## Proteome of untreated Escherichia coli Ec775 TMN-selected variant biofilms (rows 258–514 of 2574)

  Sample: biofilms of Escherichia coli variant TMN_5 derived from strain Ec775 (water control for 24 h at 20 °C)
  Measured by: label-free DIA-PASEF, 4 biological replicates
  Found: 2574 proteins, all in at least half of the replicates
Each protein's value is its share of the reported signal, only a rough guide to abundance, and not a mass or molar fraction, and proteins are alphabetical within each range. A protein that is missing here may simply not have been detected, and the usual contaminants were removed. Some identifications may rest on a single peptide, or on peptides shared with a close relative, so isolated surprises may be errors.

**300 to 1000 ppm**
  accA
  accD
  aceB
  acnB
  acrA
  acs
  acuI
  adhP
  agp
  aldB
  apt
  argT
  aroK
  asd
  asnB
  aspS
  astD
  atpF
  atpH
  bamA
  bamD
  bcp
  blc
  btuE
  carA
  carB
  chrR
  clpA
  clpX
  crl
  crp
  csgD
  csgG
  cspI
  cydB
  cyoA
  cysH
  cysP
  cysQ
  cysS
  dacA
  dacC
  dapA
  dapD
  degP
  degQ
  deoA
  deoD
  der
  dhaL
  dksA
  dmsA
  dnaJ
  dolP
  fabA
  fabG
  fadD
  fadL
  fadR
  fbp
  ffh
  fic
  folA
  folD
  frdA
  frdB
  fre
  gabT
  gcvT
  ggt
  glcB
  glmS
  glmU
  glnQ
  glpD
  glpK
  gltX
  glyS
  gmhA
  gpmI
  greA
  grxB
  gstA
  gstB
  guaA
  guaC
  gyrA
  gyrB
  hchA
  hemL
  hflK
  hinT
  hisS
  hldE
  hslV
  ileS
  infA
  iscS
  iscU
  kdsB
  lamB
  ldhA
  lepA
  lepB
  leuS
  lolA
  lptA
  lpxA
  manA
  manY
  map
  melA
  menB
  metG
  metH
  metK
  metQ
  mlaC
  mtlA
  murA
  nagB
  nagE
  nmpC
  nrdA
  nrdB
  nuoC
  nuoG
  nuoH
  nuoI
  nusG
  obgE
  ompR
  ompW
  osmC
  osmE
  pal
  panB
  pepB
  pepN
  pepQ
  pflA
  pgi
  pgl
  pgm
  pheS
  pheT
  phoP
  ppc
  ppiC
  ppiD
  ppnP
  prfB
  prlC
  prmB
  proQ
  ptsG
  ptsH
  purB
  purK
  purL
  purT
  putA
  pyrB
  pyrC
  pyrD
  pyrI
  rbfA
  rcnB
  rcsB
  rcsF
  rdgC
  recA
  rfbB
  rfbD
  rhlB
  rhlE
  rluB
  rmf
  rne
  rnr
  rob
  rpiA
  rplT
  rplW
  rpmC
  rpoD
  rsmC
  secD
  secF
  seqA
  serA
  serC
  slp
  slyB
  sodA
  speA
  spy
  srmB
  sspB
  sucA
  talA
  tktA
  tktB
  tnaA
  tolC
  topA
  trpS
  trxB
  tsx
  valS
  yajG
  ybaA
  ybeD
  ybeZ
  ybgS
  ybiB
  ybjP
  ycaO
  yccU
  yceD
  ycfP
  ychF
  yciF
  yciI
  yciN
  ydgA
  ydgJ
  ydhF
  yeaD
  yeaH
  yecD
  yeeZ
  yegP
  yfgM
  ygaM
  yggE
  yggX
  yhbS
  yhdW
  yibF
  yibN
  yihS
  yiiM
  yjbR
  yjdM
  yjgH
  ymdB
  ynhG
  yniA
  ynjE
  yoaC
  yqjD
  yrdA
  ytfJ
  ytfQ
  zapG
  zwf